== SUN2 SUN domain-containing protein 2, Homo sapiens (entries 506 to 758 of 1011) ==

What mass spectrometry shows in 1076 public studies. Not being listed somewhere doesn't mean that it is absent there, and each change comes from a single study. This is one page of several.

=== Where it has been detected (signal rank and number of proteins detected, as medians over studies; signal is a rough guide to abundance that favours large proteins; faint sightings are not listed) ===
  HCT116 cells — no. 2600 of 6000 (24 studies, middle half 2000 to 3300)
  bone marrow plasma cells — no. 2200 of 4400 (2 studies, 1200 to 3200)
  UT-7 cells — no. 2500 of 5900 (1 study)
  ovarian clear cell carcinoma cells — no. 2600 of 6100 (1 study)
  colorectal tumor — no. 2400 of 5100 (4 studies, 1300 to 3400)
  exocrine pancreas — no. 2600 of 5800 (2 studies, 2000 to 3200)
  Huh7 cells — no. 2900 of 7400 (9 studies, middle half 2300 to 3400)
  honeycomb cyst airway — no. 2000 of 3500 (1 study)
  brainstem organoids — no. 1800 of 3000 (1 study)
  granulosa cells — no. 2400 of 5200 (2 studies, 2300 to 2500)
  EGI-1 cells — no. 2600 of 5800 (1 study)
  jejunal mucosa — no. 2700 of 6400 (1 study)
  PEER cells — no. 2000 of 3400 (1 study)
  stem cell-derived cardiomyocyte aggregates — no. 2100 of 4000 (1 study)
  prostate cancer cells — no. 3100 of 8400 (2 studies, 2700 to 3500)
  KM12 cells — no. 2800 of 6700 (1 study)
  hippocampus — no. 2500 of 5300 (1 study)
  testis — no. 2600 of 5700 (1 study)
  Caco-2 cells — no. 3000 of 7400 (1 study)
  UPMM2 cells — no. 1900 of 3000 (1 study)
  SNU-423 cells — no. 2800 of 6600 (1 study)
  MOLT-16 cells — no. 2000 of 3400 (1 study)
  hepatocyte spheroids — no. 1900 of 3100 (2 studies, 1800 to 2100)
  Caco-2 cells (Homo sapiens with Severe acute respiratory syndrome coronavirus 2) — no. 3000 of 7400 (1 study)
  GSC456 glioblastoma stem cells — no. 2900 of 7000 (1 study)
  perirhinal cortex — no. 2500 of 4900 (1 study)
  GAMG cells — no. 2900 of 7000 (2 studies, 2300 to 3600)
  LX-2 cells — no. 3000 of 7300 (2 studies, 2400 to 3600)
  A549 cells — no. 2900 of 6700 (16 studies, middle half 2400 to 4100)
  iPSC-derived astrocytes (Homo sapiens with JC polyomavirus) — no. 3100 of 7600 (1 study)
  olfactory bulb — no. 2000 of 3300 (1 study)
  cholangiocytes — no. 3100 of 7500 (1 study)
  iPSC-derived macrophages — no. 2600 of 5300 (3 studies, 1300 to 3000)
  K562 cells — no. 2900 of 6500 (16 studies, middle half 2300 to 4100)
  MOLT-4 cells — no. 2700 of 5600 (2 studies, 2200 to 3100)
  OPM-2 cells — no. 3200 of 8100 (1 study)
  substantia nigra — no. 2600 of 5200 (1 study)
  iPSC-derived neurons — no. 3000 of 6900 (5 studies, 2000 to 3700)
  CA1 region of hippocampus — no. 2600 of 5300 (1 study)
  Huh7 cells (Homo sapiens with MERS coronavirus) — no. 3000 of 6900 (1 study)
  brainstem — no. 2300 of 4000 (1 study)
  MCF-7 cells — no. 3100 of 7100 (14 studies, middle half 1800 to 3600)
  PC-3 cells — no. 3000 of 6600 (8 studies, middle half 2500 to 4300)
  OKF6/TERT1 cells — no. 2400 of 4100 (1 study)
  MelJuSo cells — no. 2600 of 5000 (2 studies, 1800 to 3400)
  SeAx cells — no. 2200 of 3500 (1 study)
  OVCAR-3 cells — no. 3400 of 8700 (2 studies, 2600 to 4200)
  HAP1 cells — no. 3100 of 7100 (7 studies, 1500 to 3600)
  neural progenitor cells — no. 3100 of 7300 (3 studies, 1900 to 3500)
  cardiac organoids — no. 2600 of 5100 (2 studies, 2100 to 3200)
  cytotrophoblast progenitor cells — no. 2000 of 2900 (1 study)
  KM12C cells — no. 3000 of 6800 (1 study)
  C3A cells — no. 2200 of 3400 (1 study)
  pancreatic cancer cell lines — no. 2200 of 3500 (1 study)
  WPMY-1 cells — no. 2100 of 3100 (1 study)
  HT-29 cells — no. 3600 of 9100 (3 studies, 2800 to 4900)
  LS174T cells — no. 2900 of 6000 (1 study)
  Calu-3 cells — no. 3300 of 7400 (2 studies, 2400 to 4100)
  SUM159PT cells — no. 2800 of 5600 (5 studies, 1100 to 4200)
  keratinocytes — no. 2400 of 4000 (5 studies, 1100 to 2400)
  glioblastoma tumor — no. 2100 of 3100 (1 study)
  A375 cells — no. 2900 of 5800 (11 studies, middle half 2000 to 3100)
  Huh7 cells (Homo sapiens with Severe acute respiratory syndrome coronavirus 2) — no. 2900 of 5900 (2 studies, 2400 to 3500)
  QH cells — no. 2300 of 3500 (1 study)
  OVCAR-8 cells — no. 3100 of 6300 (2 studies, 2800 to 3300)
  jejunal enterocytes — no. 3000 of 6200 (1 study)
  CCRF-CEM cells — no. 2300 of 3600 (1 study)
  monocyte-derived mature dendritic cells — no. 2400 of 3900 (1 study)
  KM12SM cells — no. 3200 of 6700 (1 study)
  P12-ICHIKAWA cells — no. 2300 of 3300 (1 study)
  A549 cells (Homo sapiens with Influenza A virus) — no. 3700 of 8800 (2 studies, 2300 to 5000)
  colon goblet cells — no. 3200 of 6800 (1 study)
  SK-N-BE(2)-C cells — no. 2700 of 4700 (1 study)
  Ramos cells — no. 3200 of 6600 (3 studies, 2800 to 4600)
  MDA-MB-231-LM2 cells — no. 2900 of 5600 (1 study)
  induced neurons — no. 3400 of 7600 (3 studies, 1900 to 3900)
  HMEC-1 cells — no. 2300 of 3300 (1 study)
  primary hepatocytes — no. 2900 of 5400 (2 studies, 2500 to 3300)
  HFFF2 cells (Homo sapiens with Human betaherpesvirus 5) — no. 3300 of 6800 (1 study)
  HEK293T cells — no. 3200 of 6300 (19 studies, middle half 2700 to 3700)
  RC-K8 cells — no. 3500 of 7800 (1 study)
  HMy2.C1R cells — no. 3500 of 7700 (1 study)
  KM12L4a cells — no. 3000 of 5600 (1 study)
  HCT-15 cells — no. 3000 of 5400 (1 study)
  stem cell-derived cerebral organoids — no. 3000 of 5600 (1 study)
  urothelial tumoroids — no. 2500 of 3800 (1 study)
  cerebellum — no. 2500 of 3700 (3 studies, 2100 to 2600)
  293T cells — no. 3600 of 7600 (1 study)
  EBC-1 cells — no. 3400 of 7100 (1 study)
  LM3 cells — no. 3000 of 5300 (1 study)
  MIA PaCa-2 cells — no. 3300 of 6500 (6 studies, 2600 to 4600)
  293T cells (Homo sapiens with Severe acute respiratory syndrome coronavirus 2) — no. 3600 of 7600 (1 study)
  NCI-H1568 cells — no. 3500 of 7200 (1 study)
  anterior lens capsule — no. 3100 of 5500 (1 study)
  AGS cells — no. 3100 of 5300 (3 studies, 2900 to 5000)
  nasal mucosa — no. 2700 of 4000 (1 study)
  A375R cells — no. 3200 of 5600 (1 study)
  brain organoids (Homo sapiens with Oropouche virus) — no. 3100 of 5200 (1 study)
  iPSC-derived midbrain dopaminergic neurons — no. 3500 of 6800 (2 studies, 2900 to 4100)
  prefrontal cortex — no. 4000 of 8500 (1 study)
  mature monocyte-derived dendritic cells (Homo sapiens with human herpesvirus 2) — no. 2700 of 3800 (1 study)
  T47D cells — no. 3300 of 5900 (3 studies, 2500 to 3800)
  tumor — no. 3400 of 6200 (1 study)
  temporal cortex — no. 3200 of 5300 (1 study)
  HCC1937 cells — no. 2800 of 4100 (1 study)
  HEL92.1.7 cells — no. 3300 of 5800 (1 study)
  LNCaP AI cells — no. 3600 of 6700 (1 study)
  aortic smooth muscle cells — no. 3200 of 5300 (1 study)
  Flp-In T-REx 293 cells — no. 4000 of 8300 (1 study)
  limbal epithelial stem cells — no. 2800 of 4100 (1 study)
  SW480 cells — no. 3800 of 7400 (6 studies, 1700 to 4500)
  T-REx-293 cells — no. 3700 of 7100 (2 studies, 3200 to 4300)
  HEK293T cells (Homo sapiens with Severe acute respiratory syndrome coronavirus 2) — no. 3200 of 5200 (1 study)
  HEL cells — no. 3300 of 5500 (1 study)
  MCF7 and T47D cells — no. 3800 of 7400 (1 study)
  A549 cells (Homo sapiens with Simian adenovirus Y25 with Severe acute respiratory syndrome coronavirus 2) — no. 3600 of 6400 (1 study)
  white matter — no. 3300 of 5200 (2 studies, 2300 to 4300)
  SW620 cells — no. 3900 of 7200 (2 studies, 3700 to 4000)
  HEK293A cells — no. 3000 of 4400 (1 study)
  A549-ACE2 cells — no. 3500 of 6000 (2 studies, 3300 to 3800)
  PSN1 cells — no. 4400 of 8900 (1 study)
  A549 cells (Homo sapiens with Severe acute respiratory syndrome coronavirus 2) — no. 3600 of 6000 (2 studies, 3000 to 4200)
  embryonic stem cells — no. 4200 of 8100 (4 studies, 3700 to 4300)
  pancreatic cancer cells — no. 3700 of 6300 (3 studies, 2300 to 4500)
  143B cells — no. 3200 of 4500 (1 study)
  DU145 cells — no. 3700 of 6000 (1 study)
  A549-ACE2 cells (Homo sapiens with Severe acute respiratory syndrome-related coronavirus) — no. 3600 of 5700 (1 study)
  SK-N-SH cells (Homo sapiens with Severe acute respiratory syndrome coronavirus 2) — no. 3200 of 4600 (1 study)
  A549-ACE2 cells (Homo sapiens with Severe acute respiratory syndrome coronavirus 2) — no. 3700 of 6000 (2 studies, 3500 to 3900)
  iPSC-derived dopaminergic neurons — no. 4500 of 8800 (1 study)
  RKO cells — no. 3700 of 5900 (3 studies, 2400 to 4400)
  embryoid bodies — no. 4100 of 7200 (1 study)
  SH-SY5Y cells — no. 4500 of 8400 (7 studies, 3000 to 5300)
  SK-BR-3 cells — no. 3700 of 5600 (1 study)
  NT2-D1 cells — no. 3500 of 5000 (1 study)
  A549-hACE2 cells — no. 4000 of 6700 (1 study)
  VL-17A cells — no. 3900 of 6100 (1 study)
  NCI-H292 cells — no. 3800 of 6000 (1 study)
  A549-hACE2 cells (Homo sapiens with Severe acute respiratory syndrome coronavirus 2) — no. 4100 of 6700 (1 study)
  A549 cells (Homo sapiens with Influenza B virus) — no. 3700 of 5300 (1 study)
  induced pluripotent stem cells — no. 4400 of 7300 (4 studies, 3600 to 5000)
  HaCaT cells (Homo sapiens with Human alphaherpesvirus 1) — no. 3900 of 5800 (1 study)
  SKOV3-IP1 cells — no. 4100 of 6300 (1 study)
  colon cancer cells — no. 4100 of 6100 (1 study)
  PANC-1 cells — no. 4700 of 7800 (3 studies, 3000 to 4900)
  2-cell embryo — no. 4200 of 6100 (1 study)
  MFM223 and MDA-MB-231 cells — no. 4600 of 6900 (1 study)
  OV81.2 cells — no. 4600 of 7200 (1 study)
  HEK293 Flp-In cells — no. 5100 of 8400 (1 study)
  mammary xenograft tumor (Homo sapiens with Mus musculus) — no. 5400 of 8100 (1 study)
  trophectoderm-like cells — no. 5900 of 8600 (1 study)

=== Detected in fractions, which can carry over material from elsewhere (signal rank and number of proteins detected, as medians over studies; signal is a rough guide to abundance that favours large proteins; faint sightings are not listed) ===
  RPE1 cells, chromatin — no. 75 of 4600 (1 study)
  fetal cortex cerebroids, insoluble extracellular matrix fraction — no. 140 of 2500 (1 study)
  kidney tubulointerstitium, cellular fraction — no. 140 of 2000 (1 study)
  glomerulus, cellular fraction — no. 180 of 2300 (1 study)
  glioblastoma cells, mitochondria-associated membranes — no. 400 of 7500 (1 study)
  lung scaffold, decellularized extracellular matrix — no. 110 of 480 (1 study)
  cerebral cortex, microvessels — no. 500 of 6100 (1 study)
  fibroblasts, nucleus (Homo sapiens with Murine respirovirus) — no. 530 of 6600 (1 study)
  TOM-1 cells, cell surface — no. 310 of 2300 (1 study)
  pancreatic cancer cell lines, nucleus — no. 360 of 2800 (1 study)
  fibroblasts, nucleus — no. 560 of 6600 (1 study)
  skin, soluble ECM extract — no. 180 of 700 (1 study)
  myoblasts, membranes — no. 400 of 3000 (1 study)
  B-ALL cell lines, cell surface — no. 210 of 750 (1 study)
  kidney tubulointerstitium, extracellular matrix-enriched fraction — no. 310 of 1500 (1 study)
  BV-173 cells, cell surface — no. 400 of 2500 (1 study)
  HCT116 cells, nucleus — no. 530 of 3700 (2 studies, 340 to 720)
  HEK293T cells, REEP5-positive ER membrane vesicles — no. 550 of 3700 (1 study)
  BEAS-2B cells, nucleus — no. 540 of 3600 (1 study)
  MDA-MB-231 cells, nucleus — no. 640 of 4600 (1 study)
  SUP-B15 cells, cell surface — no. 470 of 2300 (1 study)
  foreskin fibroblasts, nucleus — no. 660 of 4500 (1 study)
  NCI-H358 tumoroids, extracellular matrix extract — no. 500 of 2500 (1 study)
  PNT2 cells, membranes — no. 550 of 3000 (1 study)
  iPSC-derived motor neurons, synaptosomes — no. 580 of 3300 (1 study)
  RS4;11 cells, cell surface — no. 520 of 2600 (1 study)
  KOPN-8 cells, cell surface — no. 490 of 2100 (1 study)
  BEL-1 cells, cell surface — no. 520 of 2300 (1 study)
  IMR-90 cells, insoluble fraction — no. 920 of 7300 (1 study)
  metastatic melanoma tissue, extracellular vesicles — no. 840 of 6000 (1 study)
  fetal cortex cerebroids, soluble ECM fraction — no. 600 of 2800 (1 study)
  iPSC-derived cardiac fibroblast matrix, decellularized extracellular matrix — no. 890 of 5700 (1 study)
  KBM-7 cells, chromatin — no. 680 of 3200 (1 study)
  U2OS cells, chromatin — no. 830 of 4100 (2 studies, 620 to 1000)
  SEM cells, cell surface — no. 630 of 2400 (1 study)
  HEK293F cells, nucleus — no. 940 of 5100 (1 study)
  NCI-H358 cells in decellularized lung scaffold, extracellular matrix extract (Homo sapiens with Rattus norvegicus) — no. 740 of 3000 (1 study)
  MRC-5 cells, membranes — no. 750 of 2800 (1 study)
  EBV B lymphoblastoid cells, cell surface — no. 780 of 2700 (1 study)
  rhabdomyosarcoma cells, membranes — no. 1100 of 4500 (1 study)
  engineered vascular tissue, ECM-enriched extract (guanidine) — no. 1400 of 7800 (1 study)
  RPMI 8226 cells, cell surface — no. 970 of 3400 (1 study)
  LAPC-4 cells, extracellular vesicles — no. 1300 of 5600 (1 study)
  engineered vascular tissue, soluble extract — no. 1500 of 8100 (1 study)
  HEK293 cells, chromatin — no. 1200 of 4500 (1 study)

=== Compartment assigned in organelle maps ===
  nucleus — NCI-H1975 cells, NCI-H2009 cells, NCI-H727 cells, liver, THP-1 cells
  nucleus, including nucleolus — HCC827 cells, MCF7 cells, NCI-H322 cells, U251 cells

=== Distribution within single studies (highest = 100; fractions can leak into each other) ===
  urinary tract cancer cells 100, thyroid cancer cells 94, upper aerodigestive tract cancer cell lines 85, soft tissue cancer cell lines 76, down to autonomic ganglia cancer cell lines 30
  PC-3 cells 100, ABC-1 cells 10
  HCC1569 cells 100, BT-549 cells 46, HCC70 cells 45, HCC1187 cells 35, down to MCF7 cells 23
  HCC1143 cells 100, T47D cells 63, SUM149PT cells 58, BT-20 cells 53, down to MCF7 cells 31
  Kupffer cells 100, liver sinusoidal endothelial cells 32, hepatic stellate cells 26, hepatocytes 26
  foreskin fibroblasts 100, embryoid bodies 40, induced pluripotent stem cells 26
  foreskin fibroblasts 100, embryoid bodies 69, embryonic stem cells 40
  foreskin fibroblasts 100, embryoid bodies 74, embryonic stem cells 43
  TOM-1 cells cell surface 100, BV-173 cells cell surface 93, SUP-B15 cells cell surface 66, KOPN-8 cells cell surface 58, down to REH cells cell surface 20
  OCI-AML2 cells 100, MV4-11 cells 87, OCI-AML5 cells 77, OCI-AML3 cells 72, down to HEL92.1.7 cells 8
  RPMI-7951 cells 100, SH-4 cells 59, A375 cells 33, SK-MEL-1 cells 29, down to SK-MEL-3 cells 17
  TALL-104 cells 100, Kasumi-10 cells 78, MHH-CALL-4 cells 77, COG-LL-355h cells 74, down to Jurkat cells 21
  COG-LL-394h cells 100, TALL-104 cells 98, COG-LL-319h cells 60, MHH-CALL-3 cells 58, down to A3 cells 16
  COR-L24 cells 100, TT cells 66, SU.86.86 cells 52, KYSE-270 cells 35
  foreskin fibroblasts 100, 2102Ep cells 3
  PNT2 cells membranes 100, Caco-2 cells membranes 49, SK-BR-3 cells membranes 31
  HUVEC 100, iPSC-derived endothelial cells 86, induced pluripotent stem cells 11
  CAL-33 cells 100, Jurkat cells 45, SK-N-AS cells 21, HEK293T cells 21
  stromal vascular fraction 100, white adipose tissue 33, adipocytes 24
  RPE1 cells 100, U2OS cells 47, HCT116 cells 34, HEK293T cells 25
  HepG2 cells 100, SNU-387 cells 93, Hep3B cells 53, HLF cells 49, down to SNU-182 cells 17
  LPS141 cells 100, NCI-H1975 cells 90, NCI-H2030 cells 74, SK-MEL-2 cells 46, down to MCF7 cells 13
  HPAC cells 100, SW1990 cells 89, AsPC-1 cells 87, Panc 10.05 cells 75, down to MIA PaCa-2 cells 31
  HepG2 cells 100, SNU-387 cells 92, Hep3B cells 53, HLF cells 49, down to PH5CM-LTb1 cells 8
  fractions of neural stem cells: nucleus 100, whole 55, cytosol 8
  NOMO-1 cells 100, MOLM-16 cells 21, K562 cells 13
  fractions of HEK293T cells: REEP5-positive ER membrane vesicles 100, microsomes 24, whole 7
  fractions of HEK293T cells: SEC61b-positive ER membrane vesicles 100, microsomes 21, whole 14
  fractions of MDA-MB-231 cells: motile vesicles 100, blebbisomes 49, large extracellular vesicles 48, small extracellular vesicles 5

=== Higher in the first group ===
  thalidomide-degrader-resistant vs parental [human A1847 ovarian cancer cells]: quantified only in Thal-resistant (n=4)
  gemcitabine plus JNK-IN-8 vs gemcitabine alone [human A375 melanoma cells]: 1.8× (n=3)
  osteogenic induction for 14 days vs growth medium (day 0), mock control cells [human ASC/TERT1 adipose-derived mesenchymal stem cells carrying an empty vector]: 2× (n=3)
  ARDS vs healthy control [sorted CD14++CD16- classical blood monocytes of adults]: 2.1× (n=4)
  3D culture vs 2D culture [human C3A hepatocellular carcinoma cells]: 1.6× (n=3)
  day 25 vs day 0 of differentiation [human cerebral organoids derived from stem cells]: 2.1× (n=4)
  day 43 vs day 0 of differentiation [human cerebral organoids derived from stem cells]: 1.5× (n=4)
  neurons vs neural progenitor cells [cortical neurons differentiated from human induced pluripotent stem cells vs neural progenitor cells differentiated from human induced pluripotent stem cells]: 2.3× (n=6)
  cortical organoids (IDMA medium) vs undifferentiated iPSCs [10-week cortical organoids differentiated from human induced pluripotent stem cells vs human induced pluripotent stem cells (UCLiOO017-A-1 line)]: 2.7× (n=3)
  cortical organoids (BrainPhys medium) vs undifferentiated iPSCs [10-week cortical organoids differentiated from human induced pluripotent stem cells vs human induced pluripotent stem cells (UCLiOO017-A-1 line)]: 3.9× (n=3)
  Torin vs DMSO [cultured human cells (FamC set)]: 1.4× (n=4)
  Torin plus CK2 inhibitor vs Torin alone [cultured human cells (FamC set)]: 1.4× (n=4)
  14 days of differentiation (PBS) vs undifferentiated [human neural stem cells differentiated in culture for 14 days vs human neural stem cells in culture]: 1.5× (n=3)
  embryoid bodies vs iPSCs [embryoid bodies differentiated from human hi12 iPSCs vs human hi12 induced pluripotent stem cells]: 1.5× (n=3)
  embryoid body differentiation vs undifferentiated stem cells [embryoid bodies differentiated from human H9 embryonic stem cells vs human H9 embryonic stem cells]: 1.7× (n=3)
  embryoid body differentiation vs undifferentiated stem cells [embryoid bodies differentiated from human HS980 embryonic stem cells vs human HS980 embryonic stem cells]: 1.7× (n=3)
  TGFB1 (10 ng/mL, 48 h) vs untreated [human HCCLM3 hepatocellular carcinoma cells]: 1.6× (n=3)
  MRPS27 knockout vs wild type [human HEK293 cells]: 2.9× (n=4)
  MG132 vs untreated, in wild type [mitochondria isolated from human HEK293 cells]: 1.7× (n=3)
  chronic heat stress 39 °C for 1 day vs 37 °C, wild type [human HEK293T cells]: 2.4× (n=3)
  chronic heat stress 39 °C for 4 days vs 37 °C, wild type [human HEK293T cells]: 2.2× (n=3)
  chronic heat stress 39 °C for 1 day vs 37 °C, Hsp90α knockout [human HEK293T cells]: 1.9× (n=3)
  chronic heat stress 39 °C for 4 days vs 37 °C, Hsp90α knockout [human HEK293T cells]: 2× (n=3); this study has 2 more such comparisons
  cPDS vs untreated [human HEK293T cells]: 1.5× (n=5)
  DMAC1 knockout vs wild type [human HEK293T cells]: 2× (n=3)
  NDUFA8 knockout vs wild type [human HEK293T cells]: 1.7× (n=3)